## Rattus norvegicus Pdpk1 – 3-phosphoinositide-dependent protein kinase 1

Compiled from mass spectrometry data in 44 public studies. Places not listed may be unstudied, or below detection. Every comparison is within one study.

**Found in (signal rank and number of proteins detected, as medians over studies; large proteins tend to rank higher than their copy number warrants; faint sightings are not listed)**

* lateral septum	rank 860 of 3800 (1 study)
* frontal cortex	rank 1200 of 5800 (2 studies, 890 to 1400)
* medial amygdala	rank 1400 of 4500 (1 study)
* medial prefrontal cortex	rank 1500 of 4500 (1 study)
* INS-1 832/13 cells	rank 1300 of 3200 (1 study)
* hippocampus	rank 1800 of 4600 (8 studies, middle half 1400 to 2000)
* thymus	rank 1700 of 3800 (1 study)
* PC12 cells	rank 1200 of 1900 (1 study)
* INS-1E cells	rank 2900 of 10000 (1 study)
* cardiomyocytes	rank 2200 of 5500 (1 study)
* brain	rank 1700 of 3300 (6 studies, 1200 to 2100)
* cortical neurons	rank 2000 of 4700 (1 study)
* neocortex	rank 1800 of 3300 (1 study)
* primitive heart tube	rank 2700 of 7100 (1 study)
* trigeminal ganglion	rank 2200 of 4800 (1 study)
* nucleus accumbens	rank 2500 of 5900 (2 studies, 2400 to 2500)
* NR8383 cells	rank 2600 of 6000 (1 study)
* neurointermediate lobe of pituitary	rank 2900 of 7400 (2 studies, 2100 to 3700)
* cerebellum molecular layer	rank 2400 of 5100 (1 study)
* INS-1 cells	rank 2500 of 5000 (1 study)
* cerebellar white matter	rank 2500 of 4900 (1 study)
* kidney	rank 3100 of 7600 (2 studies, 2400 to 3800)
* RCS cells	rank 2100 of 3400 (1 study)
* glomerulus	rank 2900 of 6200 (1 study)
* heart primordium	rank 3100 of 7200 (1 study)
* spinal cord	rank 3000 of 6200 (3 studies, 2100 to 3800)
* testis	rank 2700 of 4200 (2 studies, 1900 to 3500)
* left atrium	rank 3200 of 5600 (1 study)
* Sertoli cells	rank 2800 of 4400 (1 study)
* spermatocytes	rank 2900 of 4300 (1 study)
* heart	rank 3500 of 6500 (2 studies, 3300 to 3700)
* spermatids	rank 2900 of 4200 (1 study)
* right ventricle	rank 3300 of 5300 (1 study)
* right atrium	rank 3400 of 5700 (1 study)
* cultured neuronal cells	rank 3700 of 6300 (1 study)
* left ventricle	rank 3600 of 5400 (1 study)
* kidney tubules	rank 3900 of 5900 (1 study)

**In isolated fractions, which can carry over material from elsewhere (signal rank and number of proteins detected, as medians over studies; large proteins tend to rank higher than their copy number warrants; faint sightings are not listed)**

* frontal cortex, synaptosomes	rank 1000 of 6700 (1 study)
* INS-1E cells, cytoplasm	rank 1400 of 6800 (1 study)

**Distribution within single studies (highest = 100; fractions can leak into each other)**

* fractions of INS-1E cells: cytoplasm 100, whole 34, membranes 6, nucleus 6

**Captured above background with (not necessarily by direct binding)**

* AKAP2 immunoprecipitation vs control IgG — anti-AKAP2 immunoprecipitations from primary rat cardiac fibroblasts — quantified only in AKAP2 IP (n=3)

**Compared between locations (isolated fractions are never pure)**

* cytoplasm vs total lysate — Rattus norvegicus INS-1E cells — 2.3× higher (n=3)
* membrane fraction vs total lysate — Rattus norvegicus INS-1E cells — 7.3× lower (n=3)
* nucleus vs total lysate — Rattus norvegicus INS-1E cells — 6.5× lower (n=3)
* left atrium vs left ventricle — heart tissue of rats — 1.6× higher (n=3)
* liver vs brain — Rattus norvegicus — 5.4× lower (n=8, technical repeats)